## gstB Glutathione S-transferase reducing arsenate to arsenite, Pseudomonas putida [Q88LN5]

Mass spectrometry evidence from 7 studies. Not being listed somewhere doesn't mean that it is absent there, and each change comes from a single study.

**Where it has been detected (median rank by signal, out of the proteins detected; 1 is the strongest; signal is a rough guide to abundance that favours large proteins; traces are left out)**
- cultured cells; no. 1100 of 2100 (7 studies, 920 to 1600)

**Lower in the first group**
- engineered Pseudomonas putida KT2440 strain grown in M9 minimal medium | p-coumarate added to D-alanine and L-malate vs D-alanine and L-malate alone | 1.8-fold (n=3)
- Pseudomonas putida KT2440 cells | 50 uM PQQ vs DMSO, start-phase culture | 1.5-fold (n=4)